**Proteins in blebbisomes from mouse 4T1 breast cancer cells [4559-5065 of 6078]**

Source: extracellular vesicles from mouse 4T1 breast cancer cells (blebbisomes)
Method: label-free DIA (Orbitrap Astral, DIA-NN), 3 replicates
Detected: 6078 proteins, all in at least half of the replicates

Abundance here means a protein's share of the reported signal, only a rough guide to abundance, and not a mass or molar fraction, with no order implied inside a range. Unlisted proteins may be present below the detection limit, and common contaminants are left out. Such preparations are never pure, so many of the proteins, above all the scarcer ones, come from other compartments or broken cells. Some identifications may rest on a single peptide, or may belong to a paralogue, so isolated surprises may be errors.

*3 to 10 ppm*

| Gene | Protein name |
| --- | --- |
| Abca7 | ATP-binding cassette sub-family A member 7 |
| Abcf3 | ATP-binding cassette sub-family F member 3 |
| Abhd17a | Alpha/beta hydrolase domain-containing protein 17A |
| Abi2 | Abl interactor 2 |
| Abl2 | Tyrosine-protein kinase ABL2 |
| Acap1 | Arf-GAP with coiled-coil, ANK repeat and PH domain-containing protein 1 |
| Acbd5 | Acyl-CoA-binding domain-containing protein 5 |
| Ackr3 | Atypical chemokine receptor 3 |
| Acvr2a | Activin receptor type-2A |
| Adam8 | Disintegrin and metalloproteinase domain-containing protein 8 |
| Ajuba | LIM domain-containing protein ajuba |
| Akap10 | A-kinase anchor protein 10, mitochondrial |
| Akt2 | RAC-beta serine/threonine-protein kinase |
| Aktip | AKT-interacting protein |
| Aldh8a1 | 2-aminomuconic semialdehyde dehydrogenase |
| Alg1 | Chitobiosyldiphosphodolichol beta-mannosyltransferase |
| Alg14 | UDP-N-acetylglucosamine transferase subunit ALG14 |
| Alg6 | Dolichyl pyrophosphate Man9GlcNAc2 alpha-1,3-glucosyltransferase |
| Alkbh1 | Nucleic acid dioxygenase ALKBH1 |
| Als2 | Alsin |
| Amacr | Alpha-methylacyl-CoA racemase |
| Amotl1 | Angiomotin-like protein 1 |
| Ankrd13a | Ankyrin repeat domain-containing protein 13A |
| Ankrd46 | Ankyrin repeat domain-containing protein 46 |
| Ap1s3 | AP-1 complex subunit sigma-3 |
| Ap4b1 | AP-4 complex subunit beta-1 |
| Appl2 | DCC-interacting protein 13-beta |
| Arfgap1 | ADP-ribosylation factor GTPase-activating protein 1 |
| Arfgef2 | Brefeldin A-inhibited guanine nucleotide-exchange protein 2 |
| Arfip2 | Arfaptin-2 |
| Arhgap10 | Rho GTPase-activating protein 10 |
| Arhgap42 | Rho GTPase-activating protein 42 |
| Arhgap8 | Rho GTPase-activating protein 8 |
| Arhgef16 | Rho guanine nucleotide exchange factor 16 |
| Arhgef39 | Rho guanine nucleotide exchange factor 39 |
| Arid1a | AT-rich interactive domain-containing protein 1A |
| Armt1 | Damage-control phosphatase ARMT1 |
| Arsa | Arylsulfatase A |
| Ascc1 | Activating signal cointegrator 1 complex subunit 1 |
| Atad2 | ATPase family AAA domain-containing protein 2 |
| Atf6 | Cyclic AMP-dependent transcription factor ATF-6 alpha |
| Atg2a | Autophagy-related protein 2 homolog A |
| Atp1a4 | Sodium/potassium-transporting ATPase subunit alpha-4 |
| Atp8b1 | Phospholipid-transporting ATPase IC |
| Atp8b2 | Phospholipid-transporting ATPase ID |
| Atrnl1 | Attractin-like protein 1 |
| Atxn2l | Ataxin-2-like protein |
| B3gat3 | Galactosylgalactosylxylosylprotein 3-beta-glucuronosyltransferase 3 |
| Baiap2l1 | BAR/IMD domain-containing adapter protein 2-like 1 |
| Bcar3 | Breast cancer anti-estrogen resistance protein 3 homolog |
| Bccip | BRCA2 and CDKN1A-interacting protein |
| Bloc1s3 | Biogenesis of lysosome-related organelles complex 1 subunit 3 |
| Bloc1s5 | Biogenesis of lysosome-related organelles complex 1 subunit 5 |
| Bmpr1a | Bone morphogenetic protein receptor type-1A |
| Bnip3 | BCL2/adenovirus E1B 19 kDa protein-interacting protein 3 |
| Bop1 | Ribosome biogenesis protein BOP1 |
| Brd4 | Bromodomain-containing protein 4 |
| Bud31 | Protein BUD31 homolog |
| C2cd5 | C2 domain-containing protein 5 |
| Cab39l | Calcium-binding protein 39-like |
| Camlg | Guided entry of tail-anchored proteins factor CAMLG |
| Casd1 | N-acetylneuraminate (7)9-O-acetyltransferase |
| Ccdc85c | Coiled-coil domain-containing protein 85C |
| Ccdc88c | Protein Daple |
| Ccm2 | Cerebral cavernous malformations protein 2 homolog |
| Ccna2 | Cyclin-A2 |
| Ccnb2 | G2/mitotic-specific cyclin-B2 |
| Ccnc | Cyclin-C |
| Cdc42bpg | Serine/threonine-protein kinase MRCK gamma |
| Cdk5rap1 | Mitochondrial tRNA methylthiotransferase CDK5RAP1 |
| Cebpz | CCAAT/enhancer-binding protein zeta |
| Cebpzos | Protein CEBPZOS |
| Celsr1 | Cadherin EGF LAG seven-pass G-type receptor 1 |
| Celsr2 | Cadherin EGF LAG seven-pass G-type receptor 2 |
| Cep170 | Centrosomal protein of 170 kDa |
| Chd2 | Chromodomain-helicase-DNA-binding protein 2 |
| Chkb | Choline/ethanolamine kinase |
| Chrac1 | Chromatin accessibility complex protein 1 |
| Ciao2b | Cytosolic iron-sulfur assembly component 2B |
| Cks1b | Cyclin-dependent kinases regulatory subunit 1 |
| Clec16a | Protein CLEC16A |
| Cmip | C-Maf-inducing protein |
| Cmpk2 | UMP-CMP kinase 2, mitochondrial |
| Cmtr1 | Cap-specific mRNA (nucleoside-2'-O-)-methyltransferase 1 |
| Cnot2 | CCR4-NOT transcription complex subunit 2 |
| Cnot3 | CCR4-NOT transcription complex subunit 3 |
| Coa5 | Cytochrome c oxidase assembly factor 5 |
| Cog1 | Conserved oligomeric Golgi complex subunit 1 |
| Cog3 | Conserved oligomeric Golgi complex subunit 3 |
| Cog6 | Conserved oligomeric Golgi complex subunit 6 |
| Commd1 | COMM domain-containing protein 1 |
| Commd8 | COMM domain-containing protein 8 |
| Coq8a | Atypical kinase COQ8A, mitochondrial |
| Cpa1 | Carboxypeptidase A1 |
| Creb1 | Cyclic AMP-responsive element-binding protein 1 |
| Crip1 | Cysteine-rich protein 1 |
| Csf1 | Macrophage colony-stimulating factor 1 |
| Cstf1 | Cleavage stimulation factor subunit 1 |
| Cstf2 | Cleavage stimulation factor subunit 2 |
| Ctsw | Cathepsin W |
| Cttnbp2nl | CTTNBP2 N-terminal-like protein |
| Cwc22 | Pre-mRNA-splicing factor CWC22 homolog |
| Cwf19l1 | CWF19-like protein 1 |
| Cxcl1 | Growth-regulated alpha protein |
| Cyb561d2 | Transmembrane reductase CYB561D2 |
| Cyth1 | Cytohesin-1 |
| Cyth3 | Cytohesin-3 |
| Czib | CXXC motif containing zinc binding protein |
| Dab2 | Disabled homolog 2 |
| Dcun1d3 | DCN1-like protein 3 |
| Dennd1a | DENN domain-containing protein 1A |
| Dhx57 | Putative ATP-dependent RNA helicase DHX57 |
| Dhx8 | ATP-dependent RNA helicase DHX8 |
| Diaph2 | Protein diaphanous homolog 2 |
| Dll4 | Delta-like protein 4 |
| Dnajb2 | DnaJ homolog subfamily B member 2 |
| Dnajc21 | DnaJ homolog subfamily C member 21 |
| Dnajc30 | DnaJ homolog subfamily C member 30, mitochondrial |
| Dock4 | Dedicator of cytokinesis protein 4 |
| Dph5 | Diphthine methyl ester synthase |
| Dzip3 | E3 ubiquitin-protein ligase DZIP3 |
| Eef1akmt2 | EEF1A lysine methyltransferase 2 |
| Efnb2 | Ephrin-B2 |
| Egln1 | Egl nine homolog 1 |
| Ehmt2 | Histone-lysine N-methyltransferase EHMT2 |
| Eif2ak2 | Interferon-induced, double-stranded RNA-activated protein kinase |
| Eif2b2 | Translation initiation factor eIF2B subunit beta |
| Eif4g3 | Eukaryotic translation initiation factor 4 gamma 3 |
| Elp4 | Elongator complex protein 4 |
| Emg1 | Ribosomal RNA small subunit methyltransferase NEP1 |
| Eml1 | Echinoderm microtubule-associated protein-like 1 |
| Entpd5 | Ectonucleoside triphosphate diphosphohydrolase 5 |
| Epha4 | Ephrin type-A receptor 4 |
| Ercc2 | General transcription and DNA repair factor IIH helicase subunit XPD |
| Evc2 | Limbin |
| Evi5 | Ecotropic viral integration site 5 protein |
| Exosc2 | Exosome complex component RRP4 |
| Eya3 | Protein phosphatase EYA3 |
| F8a1 | 40-kDa huntingtin-associated protein |
| Fads1 | Acyl-CoA (8-3)-desaturase |
| Fads3 | Fatty acid desaturase 3 |
| Fah | Fumarylacetoacetase |
| Fam110a | Protein FAM110A |
| Fam114a2 | Protein FAM114A2 |
| Fam167a | Protein FAM167A |
| Fam83h | Protein FAM83H |
| Fastk | Fas-activated serine/threonine kinase |
| Fastkd1 | FAST kinase domain-containing protein 1, mitochondrial |
| Fbxo4 | F-box only protein 4 |
| Fcsk | L-fucose kinase |
| Fem1b | Protein fem-1 homolog B |
| Fez2 | Fasciculation and elongation protein zeta-2 |
| Fgd3 | FYVE, RhoGEF and PH domain-containing protein 3 |
| Flcn | Folliculin |
| Fmc1 | Protein FMC1 homolog |
| Fnbp1 | Formin-binding protein 1 |
| Fndc3a | Fibronectin type-III domain-containing protein 3A |
| Frs2 | Fibroblast growth factor receptor substrate 2 |
| Gabarap | Gamma-aminobutyric acid receptor-associated protein |
| Gbp1 | Guanylate-binding protein 1 |
| Gfod1 | Glucose-fructose oxidoreductase domain-containing protein 1 |
| Ggt1 | Glutathione hydrolase 1 proenzyme |
| Gins1 | DNA replication complex GINS protein PSF1 |
| Gjc1 | Gap junction gamma-1 protein |
| Gmip | GEM-interacting protein |
| Gnao1 | Guanine nucleotide-binding protein G(o) subunit alpha |
| Gnl2 | Nucleolar GTP-binding protein 2 |
| Gnl3l | Guanine nucleotide-binding protein-like 3-like protein |
| Gpsm2 | G-protein-signaling modulator 2 |
| Gsta1 | Glutathione S-transferase A1 |
| Gstcd | Glutathione S-transferase C-terminal domain-containing protein |
| Gstt3 | Glutathione S-transferase theta-3 |
| Gtf3c1 | General transcription factor 3C polypeptide 1 |
| H2-Q8 | H-2 class I histocompatibility antigen, Q8 alpha chain |
| Haus4 | HAUS augmin-like complex subunit 4 |
| Hbs1l | HBS1-like protein |
| Heg1 | Protein HEG homolog 1 |
| Hmgcr | 3-hydroxy-3-methylglutaryl-coenzyme A reductase |
| Hnrnpul1 | Heterogeneous nuclear ribonucleoprotein U-like protein 1 |
| Hook2 | Protein Hook homolog 2 |
| Hs1bp3 | HCLS1-binding protein 3 |
| Ica1 | Islet cell autoantigen 1 |
| Ids | Iduronate 2-sulfatase |
| Idua | Alpha-L-iduronidase |
| Il17ra | Interleukin-17 receptor A |
| Il1r1 | Interleukin-1 receptor type 1 |
| Il4r | Interleukin-4 receptor subunit alpha |
| Imp3 | U3 small nucleolar ribonucleoprotein protein IMP3 |
| Ints1 | Integrator complex subunit 1 |
| Ints4 | Integrator complex subunit 4 |
| Ints5 | Integrator complex subunit 5 |
| Irf3 | Interferon regulatory factor 3 |
| Irs2 | Insulin receptor substrate 2 |
| Isy1 | Pre-mRNA-splicing factor ISY1 homolog |
| Jak2 | Tyrosine-protein kinase JAK2 |
| Josd1 | Josephin-1 |
| Kbtbd2 | Kelch repeat and BTB domain-containing protein 2 |
| Kdf1 | Keratinocyte differentiation factor 1 |
| Kdm5c | Lysine-specific demethylase 5C |
| Kifap3 | Kinesin-associated protein 3 |
| Kifc3 | Kinesin-like protein KIFC3 |
| Klhl20 | Kelch-like protein 20 |
| Kti12 | Protein KTI12 homolog |
| L3hypdh | Trans-L-3-hydroxyproline dehydratase |
| Lamb2 | Laminin subunit beta-2 |
| Lancl2 | LanC-like protein 2 |
| Ldlrap1 | Low density lipoprotein receptor adapter protein 1 |
| Leo1 | RNA polymerase-associated protein LEO1 |
| Leprotl1 | Leptin receptor overlapping transcript-like 1 |
| Lgr4 | Leucine-rich repeat-containing G-protein coupled receptor 4 |
| Lipg | Endothelial lipase |
| Lnx2 | Ligand of Numb protein X 2 |
| Lrp5 | Low-density lipoprotein receptor-related protein 5 |
| Lrrc8b | Volume-regulated anion channel subunit LRRC8B |
| Lrrk1 | Leucine-rich repeat serine/threonine-protein kinase 1 |
| Lsm4 | U6 snRNA-associated Sm-like protein LSm4 |
| Luc7l2 | Putative RNA-binding protein Luc7-like 2 |
| Lxn | Latexin |
| Lypla2 | Acyl-protein thioesterase 2 |
| Lzic | Protein LZIC |
| Lztfl1 | Leucine zipper transcription factor-like protein 1 |
| Lztr1 | Leucine-zipper-like transcriptional regulator 1 |
| Lzts2 | Leucine zipper putative tumor suppressor 2 |
| Man2a2 | Alpha-mannosidase 2x |
| Map7 | Ensconsin |
| Mapk12 | Mitogen-activated protein kinase 12 |
| Mapre2 | Microtubule-associated protein RP/EB family member 2 |
| Mbnl2 | Muscleblind-like protein 2 |
| Mcoln1 | Mucolipin-1 |
| Med23 | Mediator of RNA polymerase II transcription subunit 23 |
| Med24 | Mediator of RNA polymerase II transcription subunit 24 |
| Med30 | Mediator of RNA polymerase II transcription subunit 30 |
| Mest | Mesoderm-specific transcript protein |
| Mettl1 | tRNA (guanine-N(7)-)-methyltransferase |
| Mettl15 | 12S rRNA N(4)-cytidine methyltransferase METTL15 |
| Mfap3 | Microfibril-associated glycoprotein 3 |
| Mfsd6 | Major facilitator superfamily domain-containing protein 6 |
| Mgat5 | Alpha-1,6-mannosylglycoprotein 6-beta-N-acetylglucosaminyltransferase A |
| Mib1 | E3 ubiquitin-protein ligase MIB1 |
| Mkln1 | Muskelin |
| Morf4l1 | Mortality factor 4-like protein 1 |
| Mpdz | Multiple PDZ domain protein |
| Mpi | Mannose-6-phosphate isomerase |
| Mras | Ras-related protein M-Ras |
| Mrm2 | rRNA methyltransferase 2, mitochondrial |
| Mrpl30 | Large ribosomal subunit protein uL30m |
| Mrpl33 | Large ribosomal subunit protein bL33m |
| Mterf1b | Transcription termination factor 1b, mitochondrial |
| Mtm1 | Myotubularin |
| Mtmr9 | Myotubularin-related protein 9 |
| Mtss1 | Protein MTSS 1 |
| Mvd | Diphosphomevalonate decarboxylase |
| Myd88 | Myeloid differentiation primary response protein MyD88 |
| Myl9 | Myosin regulatory light polypeptide 9 |
| Mylk | Myosin light chain kinase, smooth muscle |
| Myo5b | Unconventional myosin-Vb |
| N4bp1 | NEDD4-binding protein 1 |
| Nacc1 | Nucleus accumbens-associated protein 1 |
| Nadsyn1 | Glutamine-dependent NAD(+) synthetase |
| Nags | N-acetylglutamate synthase, mitochondrial |
| Nat2 | Arylamine N-acetyltransferase 2 |
| Nbn | Nibrin |
| Ncapd3 | Condensin-2 complex subunit D3 |
| Ncapg2 | Condensin-2 complex subunit G2 |
| Nccrp1 | F-box only protein 50 |
| Ndufv3 | NADH dehydrogenase [ubiquinone] flavoprotein 3, mitochondrial |
| Nectin3 | Nectin-3 |
| Nemp1 | Nuclear envelope integral membrane protein 1 |
| Neo1 | Neogenin |
| Neurl4 | Neuralized-like protein 4 |
| Nfatc2 | Nuclear factor of activated T-cells, cytoplasmic 2 |
| Nipa1 | Magnesium transporter NIPA1 |
| Nkain1 | Sodium/potassium-transporting ATPase subunit beta-1-interacting protein 1 |
| Nle1 | Notchless protein homolog 1 |
| Nmt2 | Glycylpeptide N-tetradecanoyltransferase 2 |
| Noct | Nocturnin |
| Nol6 | Nucleolar protein 6 |
| Npr2 | Atrial natriuretic peptide receptor 2 |
| Numa1 | Nuclear mitotic apparatus protein 1 |
| Nup43 | Nucleoporin Nup43 |
| Nup88 | Nuclear pore complex protein Nup88 |
| Oas3 | 2'-5'-oligoadenylate synthase 3 |
| Oasl1 | 2'-5'-oligoadenylate synthase-like protein 1 |
| Ociad2 | OCIA domain-containing protein 2 |
| Orai1 | Calcium release-activated calcium channel protein 1 |
| Orc3 | Origin recognition complex subunit 3 |
| Orc5 | Origin recognition complex subunit 5 |
| Osbpl10 | Oxysterol-binding protein-related protein 10 |
| Osgep | tRNA N6-adenosine threonylcarbamoyltransferase |
| Otud7b | OTU domain-containing protein 7B |
| Pak1ip1 | p21-activated protein kinase-interacting protein 1 |
| Pald1 | Paladin |
| Pam | Peptidyl-glycine alpha-amidating monooxygenase |
| Pank2 | Pantothenate kinase 2, mitochondrial |
| Parg | Poly(ADP-ribose) glycohydrolase |
| Parp10 | Protein mono-ADP-ribosyltransferase PARP10 |
| Parvb | Beta-parvin |
| Pcnp | PEST proteolytic signal-containing nuclear protein |
| Pde6d | Retinal rod rhodopsin-sensitive cGMP 3',5'-cyclic phosphodiesterase subunit delta |
| Pdgfa | Platelet-derived growth factor subunit A |
| Pds5a | Sister chromatid cohesion protein PDS5 homolog A |
| Pgap3 | GPI-specific phospholipase A2-like PGAP3 |
| Phax | Phosphorylated adapter RNA export protein |
| Phldb2 | Pleckstrin homology-like domain family B member 2 |
| Phlpp2 | PH domain leucine-rich repeat-containing protein phosphatase 2 |
| Phpt1 | 14 kDa phosphohistidine phosphatase |
| Pick1 | PRKCA-binding protein |
| Pik3ca | Phosphatidylinositol 4,5-bisphosphate 3-kinase catalytic subunit alpha isoform |
| Pik3r2 | Phosphatidylinositol 3-kinase regulatory subunit beta |
| Pkp1 | Plakophilin-1 |
| Plaat3 | Phospholipase A and acyltransferase 3 |
| Plat | Tissue-type plasminogen activator |
| Plekhb2 | Pleckstrin homology domain-containing family B member 2 |
| Pnkp | Bifunctional polynucleotide phosphatase/kinase |
| Pnpo | Pyridoxine-5'-phosphate oxidase |
| Pof1b | Protein POF1B |
| Pold2 | DNA polymerase delta subunit 2 |
| Ppp1r14b | Protein phosphatase 1 regulatory subunit 14B |
| Ppp1r2 | Protein phosphatase inhibitor 2 |
| Ppp1r21 | Protein phosphatase 1 regulatory subunit 21 |
| Ppp2r5b | Serine/threonine-protein phosphatase 2A 56 kDa regulatory subunit beta isoform |
| Prim1 | DNA primase small subunit |
| Prim2 | DNA primase large subunit |
| Prkab1 | 5'-AMP-activated protein kinase subunit beta-1 |
| Prrc2a | Protein PRRC2A |
| Prrg4 | Transmembrane gamma-carboxyglutamic acid protein 4 |
| Prxl2b | Prostamide/prostaglandin F synthase |
| Pter | N-acetyltaurine hydrolase |
| Ptgr2 | Prostaglandin reductase 2 |
| Ptma | Prothymosin alpha |
| Q3UE31 | Uncharacterized protein KIAA0930 homolog |
| Q8BN57 | Protein C3orf33 homolog |
| Q8R092 | Protein C1orf43 homolog |
| Q91V76 | Ester hydrolase C11orf54 homolog |
| Q91Z58 | Uncharacterized protein C6orf132 homolog |
| Qpctl | Glutaminyl-peptide cyclotransferase-like protein |
| Rab11fip5 | Rab11 family-interacting protein 5 |
| Rab43 | Ras-related protein Rab-43 |
| Rabgef1 | Rab5 GDP/GTP exchange factor |
| Raf1 | RAF proto-oncogene serine/threonine-protein kinase |
| Ralbp1 | RalA-binding protein 1 |
| Ralgapa2 | Ral GTPase-activating protein subunit alpha-2 |
| Raver1 | Ribonucleoprotein PTB-binding 1 |
| Rbm15 | RNA-binding protein 15 |
| Rbm17 | Splicing factor 45 |
| Rbm22 | Pre-mRNA-splicing factor RBM22 |
| Rbm4 | RNA-binding protein 4 |
| Rbpj | Recombining binding protein suppressor of hairless |
| Rbx1 | E3 ubiquitin-protein ligase RBX1 |
| Reps1 | RalBP1-associated Eps domain-containing protein 1 |
| Retsat | All-trans-retinol 13,14-reductase |
| Rfc1 | Replication factor C subunit 1 |
| Rhou | Rho-related GTP-binding protein RhoU |
| Rint1 | RAD50-interacting protein 1 |
| Ripk1 | Receptor-interacting serine/threonine-protein kinase 1 |
| Rmdn3 | Regulator of microtubule dynamics protein 3 |
| Rnd3 | Rho-related GTP-binding protein RhoE |
| Rnf14 | E3 ubiquitin-protein ligase RNF14 |
| Rnf214 | RING finger protein 214 |
| Rnmt | mRNA cap guanine-N(7) methyltransferase |
| Rpap1 | RNA polymerase II-associated protein 1 |
| Rpf2 | Ribosome production factor 2 homolog |
| Rpp30 | Ribonuclease P protein subunit p30 |
| Rps29 | Small ribosomal subunit protein uS14 |
| Rps6ka4 | Ribosomal protein S6 kinase alpha-4 |
| Rtf1 | RNA polymerase-associated protein RTF1 homolog |
| Rttn | Rotatin |
| Rufy2 | RUN and FYVE domain-containing protein 2 |
| S100a16 | Protein S100-A16 |
| S1pr2 | Sphingosine 1-phosphate receptor 2 |
| Safb | Scaffold attachment factor B1 |
| Sart3 | Spliceosome associated factor 3, U4/U6 recycling protein |
| Scara3 | Scavenger receptor class A member 3 |
| Scfd2 | Sec1 family domain-containing protein 2 |
| Sdf4 | 45 kDa calcium-binding protein |
| Sdhaf4 | Succinate dehydrogenase assembly factor 4, mitochondrial |
| Sema3e | Semaphorin-3E |
| Septin10 | Septin-10 |
| Serinc5 | Serine incorporator 5 |
| Serpinf1 | Pigment epithelium-derived factor |
| Sf3b5 | Splicing factor 3B subunit 5 |
| Shb | SH2 domain-containing adapter protein B |
| Sike1 | Suppressor of IKBKE 1 |
| Sipa1l1 | Signal-induced proliferation-associated 1-like protein 1 |
| Sirt5 | NAD-dependent protein deacylase sirtuin-5, mitochondrial |
| Slc19a1 | Reduced folate transporter |
| Slc25a39 | Mitochondrial glutathione transporter SLC25A39 |
| Slc26a2 | Sulfate transporter |
| Slc30a4 | Probable proton-coupled zinc antiporter SLC30A4 |
| Slc35a3 | UDP-N-acetylglucosamine transporter |
| Slc35b4 | Nucleotide sugar transporter SLC35B4 |
| Slc36a1 | Proton-coupled amino acid transporter 1 |
| Slc44a3 | Choline transporter-like protein 3 |
| Slc4a8 | Electroneutral sodium bicarbonate exchanger 1 |
| Slc7a11 | Cystine/glutamate transporter |
| Slfn9 | Schlafen family member 9 |
| Smad4 | Mothers against decapentaplegic homolog 4 |
| Smarcb1 | SWI/SNF-related matrix-associated actin-dependent regulator of chromatin subfamily B member 1 |
| Smg8 | Nonsense-mediated mRNA decay factor SMG8 |
| Smpd1 | Sphingomyelin phosphodiesterase |
| Snrpa | U1 small nuclear ribonucleoprotein A |
| Snx7 | Sorting nexin-7 |
| Spc24 | Kinetochore protein Spc24 |
| Specc1l | Cytospin-A |
| Spred1 | Sprouty-related, EVH1 domain-containing protein 1 |
| Srgap3 | SLIT-ROBO Rho GTPase-activating protein 3 |
| Srp19 | Signal recognition particle 19 kDa protein |
| Srpk2 | SRSF protein kinase 2 |
| Srrm2 | Serine/arginine repetitive matrix protein 2 |
| Ssu72 | RNA polymerase II subunit A C-terminal domain phosphatase SSU72 |
| St6galnac4 | Alpha-N-acetyl-neuraminyl-2,3-beta-galactosyl-1,3-N-acetyl-galactosaminide alpha-2,6-sialyltransferase |
| Stag2 | Cohesin subunit SA-2 |
| Stambp | STAM-binding protein |
| Stat2 | Signal transducer and activator of transcription 2 |
| Strip1 | Striatin-interacting protein 1 |
| Supt5h | Transcription elongation factor SPT5 |
| Susd6 | Sushi domain-containing protein 6 |
| Swi5 | DNA repair protein SWI5 homolog |
| Syap1 | Synapse-associated protein 1 |
| Syne3 | Nesprin-3 |
| Synj1 | Synaptojanin-1 |
| Synj2 | Synaptojanin-2 |
| Tacc3 | Transforming acidic coiled-coil-containing protein 3 |
| Taf5l | TAF5-like RNA polymerase II p300/CBP-associated factor-associated factor 65 kDa subunit 5L |
| Taf9 | Transcription initiation factor TFIID subunit 9 |
| Tafazzin | Tafazzin |
| Tbc1d20 | TBC1 domain family member 20 |
| Tbc1d8b | TBC1 domain family member 8B |
| Tcaf1 | TRPM8 channel-associated factor 1 |
| TCAIM | T-cell activation inhibitor, mitochondrial |
| Tcp11l1 | T-complex protein 11-like protein 1 |
| Tecpr1 | Tectonin beta-propeller repeat-containing protein 1 |
| Tgfb2 | Transforming growth factor beta-2 proprotein |
| Themis | Protein THEMIS |
| Thoc3 | THO complex subunit 3 |
| Tlcd4 | TLC domain-containing protein 4 |
| Tmbim6 | Bax inhibitor 1 |
| Tmcc3 | Transmembrane and coiled-coil domain protein 3 |
| Tmeff1 | Tomoregulin-1 |
| Tmem144 | Transmembrane protein 144 |
| Tmem14c | Transmembrane protein 14C |
| Tmem184a | Transmembrane protein 184A |
| Tmem230 | Transmembrane protein 230 |
| Tmem242 | Transmembrane protein 242 |
| Tmem68 | DGAT1/2-independent enzyme synthesizing storage lipids |
| Tmem69 | Transmembrane protein 69 |
| Tmtc4 | Protein O-mannosyl-transferase TMTC4 |
| Tnc | Tenascin |
| Tnfaip2 | Tumor necrosis factor alpha-induced protein 2 |
| Tns4 | Tensin-4 |
| Tor2a | Torsin-2A |
| Trappc13 | Trafficking protein particle complex subunit 13 |
| Trim14 | Tripartite motif-containing protein 14 |
| Trim26 | Tripartite motif-containing protein 26 |
| Trmt2b | tRNA (uracil-5-)-methyltransferase homolog B |
| Trpc4ap | Short transient receptor potential channel 4-associated protein |
| Trub1 | Pseudouridylate synthase TRUB1 |
| Tsc22d2 | TSC22 domain family protein 2 |
| Tsc22d4 | TSC22 domain family protein 4 |
| Ttc7a | Tetratricopeptide repeat protein 7A |
| Tti2 | TELO2-interacting protein 2 |
| Ttyh2 | Protein tweety homolog 2 |
| Tut7 | Terminal uridylyltransferase 7 |
| Txlng | Gamma-taxilin |
| Txndc11 | Thioredoxin domain-containing protein 11 |
| Txnl4a | Thioredoxin-like protein 4A |
| Ubac1 | Ubiquitin-associated domain-containing protein 1 |
| Ubap1 | Ubiquitin-associated protein 1 |
| Ube2d1 | Ubiquitin-conjugating enzyme E2 D1 |
| Ube2t | Ubiquitin-conjugating enzyme E2 T |
| Ubfd1 | Ubiquitin domain-containing protein UBFD1 |
| Ubqln4 | Ubiquilin-4 |
| Ubr1 | E3 ubiquitin-protein ligase UBR1 |
| Ubxn7 | UBX domain-containing protein 7 |
| Uhrf1 | E3 ubiquitin-protein ligase UHRF1 |
| Unc119b | Protein unc-119 homolog B |
| Ung | Uracil-DNA glycosylase |
| Uprt | Uracil phosphoribosyltransferase homolog |
| Urb1 | Nucleolar pre-ribosomal-associated protein 1 |
| Usp12 | Ubiquitin carboxyl-terminal hydrolase 12 |
| Usp16 | Ubiquitin carboxyl-terminal hydrolase 16 |
| Usp38 | Ubiquitin carboxyl-terminal hydrolase 38 |
| Usp39 | Ubiquitin carboxyl-terminal hydrolase 39 |
| Utp6 | U3 small nucleolar RNA-associated protein 6 homolog |
| Vamp4 | Vesicle-associated membrane protein 4 |
| Vps37b | Vacuolar protein sorting-associated protein 37B |
| Vps50 | Syndetin |
| Vrk2 | Serine/threonine-protein kinase VRK2 |
| Wasf1 | Actin-binding protein WASF1 |
| Wdr4 | tRNA (guanine-N(7)-)-methyltransferase non-catalytic subunit WDR4 |
| Wdr46 | WD repeat-containing protein 46 |
| Wdr70 | WD repeat-containing protein 70 |
| Wdr74 | WD repeat-containing protein 74 |
| Wdr82 | WD repeat-containing protein 82 |
| Wipf2 | WAS/WASL-interacting protein family member 2 |
| Wipi1 | WD repeat domain phosphoinositide-interacting protein 1 |
| Wwp1 | NEDD4-like E3 ubiquitin-protein ligase WWP1 |
| Xab2 | Pre-mRNA-splicing factor SYF1 |
| Xdh | Xanthine dehydrogenase/oxidase |
| Ythdf1 | YTH domain-containing family protein 1 |
| Zc2hc1a | Zinc finger C2HC domain-containing protein 1A |
| Zfyve1 | Zinc finger FYVE domain-containing protein 1 |
| Zfyve27 | Protrudin |
| Znf687 | Zinc finger protein 687 |
| Zng1 | Zinc-regulated GTPase metalloprotein activator 1 |
| Znhit2 | Zinc finger HIT domain-containing protein 2 |
| Zswim8 | Zinc finger SWIM domain-containing protein 8 |